zgc:55733 – Heterogeneous nuclear ribonucleoproteins C1/C2 isoform X1, Danio rerio

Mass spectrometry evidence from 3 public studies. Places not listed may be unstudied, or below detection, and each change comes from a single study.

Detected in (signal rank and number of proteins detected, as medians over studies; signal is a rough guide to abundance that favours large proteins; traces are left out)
embryo: rank 2300 of 7700 (1 study)
atrium: rank 3200 of 5300 (1 study)
larval trunk: rank 3600 of 5700 (1 study)
ventricle: rank 3400 of 5000 (1 study)